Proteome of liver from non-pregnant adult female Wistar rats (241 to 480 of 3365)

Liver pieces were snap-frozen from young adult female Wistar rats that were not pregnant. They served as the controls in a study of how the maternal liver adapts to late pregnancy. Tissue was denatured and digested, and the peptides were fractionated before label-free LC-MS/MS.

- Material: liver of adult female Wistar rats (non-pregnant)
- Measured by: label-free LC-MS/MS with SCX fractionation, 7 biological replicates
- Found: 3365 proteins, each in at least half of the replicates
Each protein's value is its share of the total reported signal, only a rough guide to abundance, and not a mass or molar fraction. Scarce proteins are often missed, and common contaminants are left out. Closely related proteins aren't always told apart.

Rank	Gene name	Accession	Description	Share (%)	Detected in
241	Ugp2	Q4V8I9	UTP--glucose-1-phosphate uridylyltransferase	0.077	7/7
242	Hsd17b2	Q62730	Estradiol 17-beta-dehydrogenase 2	0.076	7/7
243	Sod2	P07895	Superoxide dismutase [Mn], mitochondrial	0.075	7/7
244	Sdhb	P21913	Succinate dehydrogenase [ubiquinone] iron-sulfur subunit, mitochondrial	0.075	7/7
245	Ppib	P24368	Peptidyl-prolyl cis-trans isomerase B	0.075	7/7
246	Marc1	G3V6I4		0.074	7/7
247	Psme1	Q63797	Proteasome activator complex subunit 1	0.074	7/7
248	Psap	P10960	Prosaposin	0.074	7/7
249	Slc27a2	P97524	Long-chain fatty acid transport protein 2	0.073	7/7
250	Pon1	P55159	Serum paraoxonase/arylesterase 1	0.073	7/7
251	Acox2	F1LNW3	Acyl-coenzyme A oxidase	0.073	7/7
252	Rps8	P62243	Small ribosomal subunit protein eS8	0.073	7/7
253	Canx	P35565	Calnexin	0.071	7/7
254	Ca3	P14141	Carbonic anhydrase 3	0.07	7/7
255	Hbb-b1	Q62669	Globin a1	0.07	7/7
256	Rack1	P63245	Small ribosomal subunit protein RACK1	0.07	7/7
257	Dpys	Q63150	Dihydropyrimidinase	0.07	7/7
258	Bhmt2	Q68FT5	S-methylmethionine--homocysteine S-methyltransferase BHMT2	0.069	7/7
259	Nipsnap1	G3V728	Nipsnap homolog 1	0.069	7/7
260	Rpl7a	P62425	Large ribosomal subunit protein eL8	0.069	7/7
261	Bphl	Q3B8N9	Biphenyl hydrolase-like (Serine hydrolase)	0.069	7/7
262	Cse1l	D3ZPR0	Exportin-2	0.068	7/7
263	Amacr	P70473	Alpha-methylacyl-CoA racemase	0.068	7/7
264	Aass	A2VCW9	Alpha-aminoadipic semialdehyde synthase, mitochondrial	0.068	7/7
265	Cyb5r3	P20070	NADH-cytochrome b5 reductase 3	0.068	7/7
266	Mtch2	A0A0G2K459	Mitochondrial carrier 2	0.067	7/7
267	Rps4x	P62703	Small ribosomal subunit protein eS4	0.067	7/7
268	Got1	P13221	Aspartate aminotransferase, cytoplasmic	0.067	7/7
269	Echdc3	Q3MIE0	Enoyl-CoA hydratase domain-containing protein 3, mitochondrial	0.067	7/7
270	Aifm1	Q9JM53	Apoptosis-inducing factor 1, mitochondrial	0.066	7/7
271	Amdhd1	D4AAV1	Probable imidazolonepropionase	0.065	7/7
272	Suclg1	P13086	Succinate--CoA ligase [ADP/GDP-forming] subunit alpha, mitochondrial	0.065	7/7
273	Gpi	Q6P6V0	Glucose-6-phosphate isomerase	0.065	7/7
274	Pnp	P85973	Purine nucleoside phosphorylase	0.065	7/7
275	Fmo5	Q8K4C0	Flavin-containing monooxygenase 5	0.065	7/7
276	Ugt1a1	Q64550	UDP-glucuronosyltransferase 1A1	0.065	7/7
277	Pon3	Q68FP2	Serum paraoxonase/lactonase 3	0.065	7/7
278	Rpl7	P05426	Large ribosomal subunit protein uL30	0.064	7/7
279	Pkm	P11980	Pyruvate kinase PKM	0.064	7/7
280	Eprs1	A0A0G2JZI2	Bifunctional glutamate/proline--tRNA ligase	0.064	7/7
281	Dlst	Q01205	Dihydrolipoyllysine-residue succinyltransferase component of 2-oxoglutarate dehydrogenase complex, mitochondrial	0.063	7/7
282	Atp5pf	P21571	ATP synthase peripheral stalk subunit F6, mitochondrial	0.063	7/7
283	Aadat	Q64602	Kynurenine/alpha-aminoadipate aminotransferase, mitochondrial	0.063	7/7
284	Pck1	P07379	Phosphoenolpyruvate carboxykinase, cytosolic [GTP]	0.063	7/7
285	Maob	P19643	Amine oxidase [flavin-containing] B	0.062	7/7
286	Agl	D4AEH9	Glycogen debranching enzyme	0.062	7/7
287	Pls3	Q63598	Plastin-3	0.062	7/7
288	Ethe1	B0BNJ4		0.062	7/7
289	Sec14l4	D3ZUU8	SEC14-like lipid binding 4	0.061	7/7
290	Gulo	P10867	L-gulonolactone oxidase	0.061	7/7
291	Xdh	P22985	Xanthine dehydrogenase/oxidase	0.061	7/7
292	Gcdh	D3ZT90	Glutaryl-CoA dehydrogenase, mitochondrial	0.061	7/7
293	Shmt2	Q5U3Z7	Serine hydroxymethyltransferase	0.06	7/7
294	Acox3	F1M9A7	Acyl-coenzyme A oxidase	0.06	7/7
295	Cox5a	P11240	Cytochrome c oxidase subunit 5A, mitochondrial	0.06	7/7
296	Cct3	Q6P502	T-complex protein 1 subunit gamma	0.06	7/7
297	A0A0G2JTW9	A0A0G2JTW9		0.06	7/7
298	Ivd	P12007	Isovaleryl-CoA dehydrogenase, mitochondrial	0.06	7/7
299	Rps2	P27952	Small ribosomal subunit protein uS5	0.06	7/7
300	Hnrnpu	Q6IMY8	Heterogeneous nuclear ribonucleoprotein U	0.06	7/7
301	Flnb	D4A8D5	Filamin B	0.059	7/7
302	Ndrg2	Q8VBU2	Protein NDRG2	0.059	7/7
303	Rps3a	P49242	Small ribosomal subunit protein eS1	0.059	7/7
304	Mpst	P97532	3-mercaptopyruvate sulfurtransferase	0.058	7/7
305	Cct2	Q5XIM9	T-complex protein 1 subunit beta	0.058	7/7
306	Phb2	Q5XIH7	Prohibitin-2	0.058	7/7
307	Sqor	B0BMT9	Sulfide:quinone oxidoreductase, mitochondrial	0.058	7/7
308	Hnrnpa2b1	A7VJC2	Heterogeneous nuclear ribonucleoproteins A2/B1	0.058	7/7
309	Agxt2	Q64565	Alanine--glyoxylate aminotransferase 2, mitochondrial	0.058	7/7
310	Uqcrc1	Q68FY0	Cytochrome b-c1 complex subunit 1, mitochondrial	0.058	7/7
311	Maoa	P21396	Amine oxidase [flavin-containing] A	0.057	7/7
312	Por	P00388	NADPH--cytochrome P450 reductase	0.057	7/7
313	Hibadh	P29266	3-hydroxyisobutyrate dehydrogenase, mitochondrial	0.056	7/7
314	Ogdh	Q5XI78	2-oxoglutarate dehydrogenase complex component E1	0.056	7/7
315	Eef1d	Q68FR9	Elongation factor 1-delta	0.056	7/7
316	Eif4a1	Q6P3V8	RNA helicase	0.056	7/7
317	Rps12	P63324	Small ribosomal subunit protein eS12	0.055	7/7
318	Hacl1	Q8CHM7	2-hydroxyacyl-CoA lyase 1	0.055	7/7
319	Acsf2	Q499N5	Medium-chain acyl-CoA ligase ACSF2, mitochondrial	0.055	7/7
320	Ndufs1	Q66HF1	NADH-ubiquinone oxidoreductase 75 kDa subunit, mitochondrial	0.055	7/7
321	Suox	Q07116	Sulfite oxidase, mitochondrial	0.054	7/7
322	Tln1	G3V852	Talin 1	0.054	7/7
323	Pcbd1	P61459	Pterin-4-alpha-carbinolamine dehydratase	0.054	7/7
324	Park7	O88767	Parkinson disease protein 7 homolog	0.054	7/7
325	Atp5me	P29419	ATP synthase F(0) complex subunit e, mitochondrial	0.053	7/7
326	Rpl10a	P62907	Large ribosomal subunit protein uL1	0.053	7/7
327	Hao1	B0BNF9	2-Hydroxyacid oxidase 1	0.053	7/7
328	Pabpc1	Q9EPH8	Polyadenylate-binding protein 1	0.053	7/7
329	Ttr	P02767	Transthyretin	0.052	7/7
330	Cct8	D4ACB8	T-complex protein 1 subunit theta	0.052	7/7
331	Tufm	P85834	Elongation factor Tu, mitochondrial	0.052	7/7
332	Lrrc59	Q5RJR8	Leucine-rich repeat-containing protein 59	0.052	7/7
333	Ugt2b35	Q68G19	UDP-glucuronosyltransferase	0.052	7/7
334	Tmt1b	Q562C4	Thiol S-methyltransferase TMT1B	0.052	7/7
335	Ttpa	P41034	Alpha-tocopherol transfer protein	0.052	7/7
336	Stard10	Q5BJN1	StAR-related lipid transfer domain containing 10	0.052	7/7
337	Sucla2	F1LM47	Succinyl-CoA ligase subunit beta	0.051	7/7
338	Ces1e	Q63108	Carboxylesterase 1E	0.051	7/7
339	Rps9	P29314	Small ribosomal subunit protein uS4	0.051	7/7
340	Bckdhb	P35738	2-oxoisovalerate dehydrogenase subunit beta, mitochondrial	0.05	7/7
341	Akr7a2	Q8CG45	Aflatoxin B1 aldehyde reductase member 2	0.05	7/7
342	Papss2	B5DFH4	3'-phosphoadenosine 5'-phosphosulfate synthase 2	0.049	7/7
343	P56571	P56571	ES1 protein homolog, mitochondrial	0.049	7/7
344	Rps13	P62278	Small ribosomal subunit protein uS15	0.049	7/7
345	Rpl6	P21533	Large ribosomal subunit protein eL6	0.048	7/7
346	Tgm2	Q9WVJ6	Protein-glutamine gamma-glutamyltransferase 2	0.048	7/7
347	Rpl12	P23358	Large ribosomal subunit protein uL11	0.048	7/7
348	Rps14	P13471	Small ribosomal subunit protein uS11	0.048	7/7
349	Hnrnpk	P61980	Heterogeneous nuclear ribonucleoprotein K	0.048	7/7
350	Atp5mg	Q6PDU7	ATP synthase F(0) complex subunit g, mitochondrial	0.048	7/7
351	Fahd2a	B2RYW9	Oxaloacetate tautomerase Fahd2a, mitochondrial	0.047	7/7
352	Serpina3l	A0A0G2JYK0	Serpin family A member 3N	0.047	7/7
353	Blvrb	B5DF65		0.046	7/7
354	Eef1g	Q68FR6	Elongation factor 1-gamma	0.046	7/7
355	Rps7	P62083	Small ribosomal subunit protein eS7	0.046	7/7
356	Cfl1	P45592	Cofilin-1	0.046	7/7
357	Vdac2	P81155	Non-selective voltage-gated ion channel VDAC2	0.046	7/7
358	Hyou1	Q63617	Hypoxia up-regulated protein 1	0.046	7/7
359	Abat	P50554	4-aminobutyrate aminotransferase, mitochondrial	0.046	7/7
360	Acat2	Q5XI22	Acetyl-CoA acetyltransferase, cytosolic	0.046	7/7
361	Cyp1a2	P04799	Cytochrome P450 1A2	0.046	7/7
362	Lactb	D3ZFJ6	Serine beta-lactamase-like protein LACTB, mitochondrial	0.045	7/7
363	Haao	P46953	3-hydroxyanthranilate 3,4-dioxygenase	0.045	7/7
364	Eef1b2	A6IPG1	Elongation factor 1-beta	0.045	7/7
365	Alad	P06214	Delta-aminolevulinic acid dehydratase	0.045	7/7
366	Myl6	Q64119	Myosin light polypeptide 6	0.044	7/7
367	Khk	Q02974	Ketohexokinase	0.044	7/7
368	Rpl9	P17077	Large ribosomal subunit protein uL6	0.044	7/7
369	Hint1	P62959	Adenosine 5'-monophosphoramidase HINT1	0.044	7/7
370	Cox6b1	D3ZSB0	Cytochrome c oxidase subunit 6B1	0.044	7/7
371	Abhd14b	Q6DGG1	Putative protein-lysine deacylase ABHD14B	0.044	7/7
372	Hmgcl	P97519	Hydroxymethylglutaryl-CoA lyase, mitochondrial	0.044	7/7
373	Rps16	P62250	Small ribosomal subunit protein uS9	0.044	7/7
374	Rps19	P17074	Small ribosomal subunit protein eS19	0.043	7/7
375	Sptbn1	G3V6S0	Spectrin beta chain	0.043	7/7
376	Nsdhl	Q5PPL3	Sterol-4-alpha-carboxylate 3-dehydrogenase, decarboxylating	0.043	7/7
377	Pdia5	Q5I0H9	Protein disulfide-isomerase A5	0.043	7/7
378	Acad11	B3DMA2	Acyl-CoA dehydrogenase family member 11	0.043	7/7
379	Rbp1	P02696	Retinol-binding protein 1	0.043	7/7
380	Gstt3	D3Z8I7		0.043	7/7
381	Tcp1	P28480	T-complex protein 1 subunit alpha	0.043	7/7
382	Cct6a	Q3MHS9	T-complex protein 1 subunit zeta	0.043	7/7
383	Hnrnpa3	Q6URK4	Heterogeneous nuclear ribonucleoprotein A3	0.043	7/7
384	Pdhb	P49432	Pyruvate dehydrogenase E1 component subunit beta, mitochondrial	0.042	7/7
385	Slc25a1	P32089	Tricarboxylate transport protein, mitochondrial	0.042	7/7
386	Rpl5	P09895	Large ribosomal subunit protein uL18	0.042	7/7
387	Slc25a3	P16036	Solute carrier family 25 member 3	0.042	7/7
388	Rps25	P62853	Small ribosomal subunit protein eS25	0.042	7/7
389	Rpl23a	P62752	Large ribosomal subunit protein uL23	0.042	7/7
390	Hmgcs1	P17425	Hydroxymethylglutaryl-CoA synthase, cytoplasmic	0.042	7/7
391	Hprt1	P27605	Hypoxanthine-guanine phosphoribosyltransferase	0.042	7/7
392	Dbt	B2GV15	Dihydrolipoamide acetyltransferase component of pyruvate dehydrogenase complex	0.042	7/7
393	Gstt2	P30713	Glutathione S-transferase theta-2	0.042	7/7
394	Eci3	A0A0G2K277	Enoyl-CoA delta isomerase 2	0.042	7/7
395	Cyp2d1	P10633	Cytochrome P450 2D1	0.041	7/7
396	Rpl24	P83732	Large ribosomal subunit protein eL24	0.041	7/7
397	Prdx3	Q9Z0V6	Thioredoxin-dependent peroxide reductase, mitochondrial	0.041	7/7
398	RGD1309350	D3ZCS9	5-hydroxyisourate hydrolase	0.041	7/7
399	Hagh	O35952	Hydroxyacylglutathione hydrolase, mitochondrial	0.041	7/7
400	Rps18	P62271	Small ribosomal subunit protein uS13	0.041	7/7
401	Ptges3	P83868	Prostaglandin E synthase 3	0.041	7/7
402	Tuba1b	Q6P9V9	Tubulin alpha-1B chain	0.041	7/7
403	Ppa2	D4A830	inorganic diphosphatase	0.041	7/7
404	Cct4	Q7TPB1	T-complex protein 1 subunit delta	0.041	7/7
405	Stip1	O35814	Stress-induced-phosphoprotein 1	0.04	7/7
406	Rpl17	P24049	Large ribosomal subunit protein uL22	0.04	7/7
407	Gk	Q63060	Glycerol kinase	0.04	7/7
408	Rps6	P62755	Small ribosomal subunit protein eS6	0.04	7/7
409	Dlat	P08461	Dihydrolipoyllysine-residue acetyltransferase component of pyruvate dehydrogenase complex, mitochondrial	0.04	7/7
410	Cyp2e1	P05182	Cytochrome P450 2E1	0.04	7/7
411	Rpl23	P62832	Large ribosomal subunit protein uL14	0.04	7/7
412	Lman1	A0A0G2JXC1	Lectin, mannose-binding, 1	0.04	7/7
413	Dcxr	Q920P0	L-xylulose reductase	0.04	7/7
414	Fga	P06399	Fibrinogen alpha chain	0.04	7/7
415	Acy1a	Q6AYS7	Aminoacylase-1A	0.039	7/7
416	Rpl18	P12001	Large ribosomal subunit protein eL18	0.039	7/7
417	Atp1a1	P06685	Sodium/potassium-transporting ATPase subunit alpha-1	0.039	7/7
418	Gpt	P25409	Alanine aminotransferase 1	0.039	7/7
419	Slc25a20	Q66HP8		0.038	7/7
420	Ptprf	Q64604	Receptor-type tyrosine-protein phosphatase F	0.038	5/7
421	Kng1l1	P08932	T-kininogen 2	0.038	7/7
422	Xylb	Q3MIF4	Xylulose kinase	0.037	7/7
423	Uroc1	D3ZIC2	Urocanate hydratase	0.037	7/7
424	Gda	Q9WTT6	Guanine deaminase	0.037	7/7
425	Hspa4	O88600	Heat shock 70 kDa protein 4	0.037	7/7
426	Me1	A0A0G2K1S6	Malic enzyme	0.037	7/7
427	Lonp1	Q924S5	Lon protease homolog, mitochondrial	0.037	7/7
428	Crip2	P36201	Cysteine-rich protein 2	0.037	7/7
429	Gsto1	Q9Z339	Glutathione S-transferase omega-1	0.037	7/7
430	Uba1	Q5U300	Ubiquitin-like modifier-activating enzyme 1	0.037	7/7
431	Dstn	Q7M0E3	Destrin	0.037	7/7
432	Tars1	Q5XHY5	Threonine--tRNA ligase 1, cytoplasmic	0.037	7/7
433	Mtarc2	O88994	Mitochondrial amidoxime reducing component 2	0.037	7/7
434	Trap1	Q5XHZ0	Heat shock protein 75 kDa, mitochondrial	0.036	7/7
435	Gsta4	P14942	Glutathione S-transferase alpha-4	0.036	7/7
436	Apob	Q7TMA5	Apolipoprotein B-100	0.036	7/7
437	Rpl13	P41123	Large ribosomal subunit protein eL13	0.036	7/7
438	Fgg	P02680	Fibrinogen gamma chain	0.036	7/7
439	Ddost	Q641Y0	Dolichyl-diphosphooligosaccharide--protein glycosyltransferase 48 kDa subunit	0.036	7/7
440	Dpyd	O89000	Dihydropyrimidine dehydrogenase [NADP(+)]	0.036	7/7
441	Hpx	P20059	Hemopexin	0.035	7/7
442	Pdxk	O35331	Pyridoxal kinase	0.035	7/7
443	Apoe	P02650	Apolipoprotein E	0.035	7/7
444	Vcl	P85972	Vinculin	0.035	7/7
445	Macroh2a1	Q02874	Core histone macro-H2A.1	0.035	7/7
446	Rplp1	P19944	Large ribosomal subunit protein P1	0.035	7/7
447	Cct5	Q68FQ0	T-complex protein 1 subunit epsilon	0.035	7/7
448	Idh2	P56574	Isocitrate dehydrogenase [NADP], mitochondrial	0.035	7/7
449	Copa	G3V6T1	Coatomer subunit alpha	0.034	7/7
450	Ca2	P27139	Carbonic anhydrase 2	0.034	7/7
451	Rpl22	P47198	Large ribosomal subunit protein eL22	0.034	7/7
452	Rpl11	P62914	Large ribosomal subunit protein uL5	0.034	7/7
453	Acad10	M0R6F2	Acyl-CoA dehydrogenase family, member 10	0.034	7/7
454	Kynu	P70712	Kynureninase	0.034	7/7
455	Wdr1	Q5RKI0	WD repeat-containing protein 1	0.034	7/7
456	Tpm3	Q63610	Tropomyosin alpha-3 chain	0.034	7/7
457	Cbs	P32232	Cystathionine beta-synthase	0.033	7/7
458	Cisd1	B0K020	CDGSH iron-sulfur domain-containing protein 1	0.033	7/7
459	Cct7	D4AC23	T-complex protein 1 subunit eta	0.033	7/7
460	Hp	P06866	Haptoglobin	0.033	7/7
461	Rpl13a	P35427	Large ribosomal subunit protein uL13	0.033	7/7
462	Rpl14	Q63507	Large ribosomal subunit protein eL14	0.033	7/7
463	Cox5b	P12075	Cytochrome c oxidase subunit 5B, mitochondrial	0.033	7/7
464	Fahd1	Q6AYQ8	Oxaloacetate tautomerase FAHD1, mitochondrial	0.032	7/7
465	Mccc1	Q5I0C3	Methylcrotonoyl-CoA carboxylase subunit alpha, mitochondrial	0.032	7/7
466	Atp5mf	D3ZAF6	ATP synthase F(0) complex subunit f, mitochondrial	0.032	7/7
467	Rpl10	Q6PDV7	Large ribosomal subunit protein uL16	0.032	7/7
468	Sec14l2	Q99MS0	SEC14-like protein 2	0.032	7/7
469	Cpt2	G3V7N5	Carnitine O-palmitoyltransferase 2, mitochondrial	0.032	7/7
470	Prdx2	P35704	Peroxiredoxin-2	0.032	7/7
471	Gc	P04276	Vitamin D-binding protein	0.032	7/7
472	Ywhaz	P63102	14-3-3 protein zeta/delta	0.032	7/7
473	Cmpk1	Q4KM73	UMP-CMP kinase	0.032	7/7
474	Mmut	D3ZKG1	Methylmalonyl-CoA mutase, mitochondrial	0.032	7/7
475	Ctnna1	Q5U302	Catenin alpha-1	0.032	7/7
476	Rpl31	P62902	Large ribosomal subunit protein eL31	0.031	7/7
477	Cand1	P97536	Cullin-associated NEDD8-dissociated protein 1	0.031	7/7
478	Csad	Q64611	Cysteine sulfinic acid decarboxylase	0.031	7/7
479	Pcca	A0A0G2K401	Propionyl-CoA carboxylase alpha chain, mitochondrial	0.031	7/7
480	Hyi	F1LZJ4	Hydroxypyruvate isomerase	0.031	7/7